# hupA (DNA-binding protein HU-alpha), Escherichia coli

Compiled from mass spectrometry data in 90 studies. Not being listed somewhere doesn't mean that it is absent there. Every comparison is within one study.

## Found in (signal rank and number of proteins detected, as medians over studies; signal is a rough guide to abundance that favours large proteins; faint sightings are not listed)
* cultured cells (Escherichia coli with Piromyces finnis)	no. 20 of 1600 (1 study)
* cultured cells	no. 51 of 1600 (71 studies, middle half 19 to 140)
* biofilm	no. 60 of 2100 (2 studies, 5 to 110)
* cultured cells (Escherichia coli with Escherichia virus T7)	no. 80 of 2700 (1 study)
* cultured cells (Escherichia coli with Escherichia phage hildybeyeler)	no. 76 of 2400 (1 study)
* cultured cells (Escherichia coli with Eggerthella lenta)	no. 76 of 1300 (1 study)
* adhered cells	no. 76 of 1000 (1 study)
* SNU-C5 cells (Homo sapiens with Escherichia coli)	no. 3000 of 9100 (1 study)

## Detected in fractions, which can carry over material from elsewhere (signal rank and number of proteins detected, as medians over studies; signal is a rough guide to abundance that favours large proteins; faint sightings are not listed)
* cultured cells, biomineralized gold nanoparticles	no. 2 of 230 (1 study)
* cultured cells, soluble fraction	no. 10 of 2100 (1 study)
* cultured cells, soluble high molecular weight fraction	no. 10 of 1800 (1 study)
* cultured cells, insoluble fraction	no. 19 of 1900 (3 studies, 10 to 130)
* cultured cells, extracellular vesicles	no. 13 of 750 (1 study)
* cultured cells, Tris-soluble fraction	no. 19 of 830 (1 study)
* cultured cells, cell surface	no. 38 of 700 (1 study)
* cultured cells, inclusion bodies	no. 52 of 1100 (1 study)
* cultured cells, ribosomes	no. 43 of 660 (1 study)
* colony biofilm, outer membrane and extracellular matrix	no. 120 of 610 (1 study)
* cultured cells, membranes	no. 220 of 1300 (1 study)
* cultured cells, 20S particles	no. 220 of 1100 (1 study)
* culture medium (Escherichia phage lambda with Escherichia coli)	no. 320 of 1500 (1 study)
* cultured cells, protein aggregates	no. 410 of 2400 (1 study)
* cultured cells, OOPS interphase	no. 310 of 1100 (1 study)

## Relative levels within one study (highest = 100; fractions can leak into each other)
* fractions of cultured cells: membrane vesicles, gradient fraction 2 100, membranes 41, membrane vesicles, gradient fraction 11 38, membrane vesicles, gradient fraction 3 37, down to membrane vesicles, gradient fraction 8 15
* fractions of cultured cells: Tris-soluble fraction 100, Tris/SDS-soluble fraction 20, Tris/Triton X-100-soluble fraction 4

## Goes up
* Escherichia coli W3110 Δrha cells carrying a rhamnose-inducible expression vector, grown in LB | periplasmic hGH production (DsbA signal peptide) vs empty vector | 1.7× (n=3)
* Escherichia coli K-12 cells growing in LB | 90 min outgrowth vs stationary phase (0 min) | 2.1× (n=2)
* Escherichia coli ATCC 25922 grown to early stationary phase in Mueller-Hinton broth | nitroxoline-resistant mutant M7 vs wild type | 2× (n=4)
* human SNU-C5 colorectal cancer cells | EPEC-0 infection (2 h) vs uninfected | 19× (n=2)
* human SNU-C5 colorectal cancer cells | EPEC-1 infection (2 h) vs uninfected | 96× (n=2)
* human SNU-C5 colorectal cancer cells | EPEC-2 infection (2 h) vs uninfected | 80× (n=2)
* human SNU-C5 colorectal cancer cells | EPEC-1 TirAA infection (2 h) vs uninfected | 110× (n=2)

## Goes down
* Escherichia coli W3110 Δrha cells carrying a rhamnose-inducible expression vector, grown in LB | periplasmic hGH production (Hbp signal peptide) vs empty vector | 3.5× (n=3)
* Escherichia coli K-12 MG1655 cultures | lon E240K suppressor vs rnpA49 parent, both at 40 C | 1.3× (n=2)
* Escherichia coli K-12 MG1655 cultures | 5x rnpA49 amplification vs rnpA49 parent, both at 40 C | 1.4× (n=2)
* Escherichia coli BLR(DE3) cells grown in Luria Bertani broth | stationary phase (22 h) vs exponential phase (3 h) | 4.5× (n=5)
* engineered fermentation-deficient Escherichia coli CM15 strain expressing the rBOX fatty-alcohol pathway, grown on glucose in M9 medium | evolved clones after 18 rounds of adaptive evolution vs starting unevolved strain | 1.6× (n=3)

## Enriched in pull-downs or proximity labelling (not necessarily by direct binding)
* anti-FLAG pull-downs from Escherichia coli K12 lysate with TEV elution | RpoB-SPA pull-down vs untagged K12 mock pull-down | 34× (n=3, technical repeats)
* anti-FLAG pull-downs from formaldehyde-crosslinked Escherichia coli MG1655 cultures | RpoC-3xFLAG pull-down vs no-FLAG control pull-down | 2.2× (n=3)
* pull-downs from Escherichia coli MG1655 lysate with immobilized DXPS-ABP 1 adducts | DXPS-ABP 1 adduct pull-down vs biotin control | 2.6× (n=3, technical repeats)

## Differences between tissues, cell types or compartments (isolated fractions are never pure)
* Escherichia coli K-12 MG1655 cells grown in LB to early stationary phase | Tris/Triton X-100-soluble fraction vs Tris-soluble fraction | 15× lower (n=3)
* Escherichia coli K-12 MG1655 cells grown in LB to early stationary phase | Tris/SDS-soluble fraction vs Tris-soluble fraction | 4.7× lower (n=3)
* Escherichia coli cultured cells | outer membrane vesicles vs parent whole bacteria | 2× higher (n=3)